**FKBP12 – Peptidyl-prolyl cis-trans isomerase FKBP12 in Arabidopsis thaliana**

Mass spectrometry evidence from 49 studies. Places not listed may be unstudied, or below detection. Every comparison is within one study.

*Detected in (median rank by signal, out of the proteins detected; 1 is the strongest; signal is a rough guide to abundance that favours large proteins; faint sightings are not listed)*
- cell suspension culture | #850 of 4800 (1 study)
- seed | #910 of 4600 (2 studies, 410 to 1400)
- whole plant | #1200 of 4600 (5 studies, 540 to 2700)
- root | #1500 of 6600 (5 studies, 750 to 3200)
- leaf | #970 of 2600 (9 studies, middle half 810 to 1300)
- mature pollen | #1200 of 3700 (1 study)
- seedling | #1400 of 4200 (18 studies, middle half 1000 to 1700)
- rosette | #1400 of 3800 (3 studies, 1400 to 2000)
- shoot | #2000 of 6000 (3 studies, 1100 to 2800)
- cultured cells | #1900 of 5100 (2 studies, 1400 to 2500)
- seedling (Arabidopsis thaliana with Actinacidiphila bryophytorum) | #1400 of 2400 (1 study)
- seedling (Arabidopsis thaliana with Actinacidiphila cocklensis) | #1500 of 2400 (1 study)
- leaf epidermis | #2400 of 3700 (1 study)

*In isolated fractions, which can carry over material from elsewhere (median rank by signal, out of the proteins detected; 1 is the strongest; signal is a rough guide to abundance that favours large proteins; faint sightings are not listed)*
- cell suspension culture, soluble fraction | #290 of 6000 (1 study)

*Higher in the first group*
- cold (5 °C, 7 days) in the dark vs 20 °C at standard light, both with dexamethasone — leaves of hydroponically grown Arabidopsis thaliana plants carrying dexamethasone-inducible HvCKX2 (DEX:CKX) — 2.6-fold
- lincomycin vs untreated, in Col-0 — 6-day-old Arabidopsis thaliana Col-0 seedlings — 1.6-fold (n=3)

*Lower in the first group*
- ciaf1-1 mutant vs wild type Col-0 — leaves of mature rosette of Arabidopsis thaliana — 1.4-fold (n=2)
- pNHP1 line vs wild type — leaves of 28-day-old Arabidopsis thaliana plants — 2-fold (n=3)
- pNHP2 line vs wild type — leaves of 28-day-old Arabidopsis thaliana plants — 1.6-fold (n=3)
- 24 h white light vs 0 h (etiolated) — whole seedlings of Arabidopsis thaliana Col-0 grown 3 days in the dark — 2.1-fold (n=3)
- 48 h white light vs 0 h (etiolated) — whole seedlings of Arabidopsis thaliana Col-0 grown 3 days in the dark — 2.7-fold (n=3)
- 72 h white light vs 0 h (etiolated) — whole seedlings of Arabidopsis thaliana Col-0 grown 3 days in the dark — 3.1-fold (n=3)
- 96 h white light vs 0 h (etiolated) — whole seedlings of Arabidopsis thaliana Col-0 grown 3 days in the dark — 3.2-fold (n=3)
- cycloheximide (24 h) vs no cycloheximide (24 h), wild type — 15-day-old Arabidopsis thaliana Col-0 seedlings grown on MS agar with 1% sucrose — 1.7-fold (n=5)
- var1-1 mutant vs wild type, under cold stress at 12 °C — whole Arabidopsis thaliana plants — 2.3-fold (n=3)